# Drosophila melanogaster Integrin alpha-PS2 (if)

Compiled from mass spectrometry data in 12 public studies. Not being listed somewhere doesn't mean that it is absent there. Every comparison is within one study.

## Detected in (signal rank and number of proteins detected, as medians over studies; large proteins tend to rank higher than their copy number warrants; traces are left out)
female reproductive tract; #210 of 1700 (1 study)
head; #1100 of 4600 (4 studies, 330 to 1800)
whole body; #1000 of 3100 (3 studies, 690 to 1000)
flight muscle; #960 of 2200 (1 study)
larva; #1500 of 5100 (2 studies, 1400 to 1600)
prepupa; #1700 of 6900 (1 study)
testis; #2300 of 5700 (1 study)

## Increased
POLγ exonuclease-deficient mtDNA mutator vs tamas wild-type control [whole third instar Drosophila melanogaster larvae]: 1.6x (n=4)

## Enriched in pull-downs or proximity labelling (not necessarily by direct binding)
Golgi Mgat2-TurboID vs cytosolic V5-TurboID labeling [NeutrAvidin pull-downs of biotinylated proteins from fat body of Drosophila melanogaster larvae 0 h after wing imaginal disc ablation]: quantified only in Golgi Mgat2-TurboID (n=3)
Golgi Mgat2-TurboID vs lacZ without TurboID [NeutrAvidin pull-downs of biotinylated proteins from fat body of Drosophila melanogaster larvae 0 h after wing imaginal disc ablation]: 11x (n=3)
Golgi Mgat2-TurboID vs lacZ without TurboID [NeutrAvidin pull-downs of biotinylated proteins from fat body of non-ablated Drosophila melanogaster larvae, sampled at the 6 h time point]: quantified only in Golgi Mgat2-TurboID (n=3)